== ILF3 Interleukin enhancer binding factor 3 in Macaca fascicularis [A0A2K5X6Z6] ==

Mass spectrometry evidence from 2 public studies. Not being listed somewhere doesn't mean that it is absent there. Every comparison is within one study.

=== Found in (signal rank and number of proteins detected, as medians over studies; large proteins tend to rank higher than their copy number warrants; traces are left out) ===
* cerebral cortex  no. 790 of 5300 (1 study)
* spinal cord  no. 1100 of 5200 (1 study)
* liver  no. 1400 of 4300 (1 study)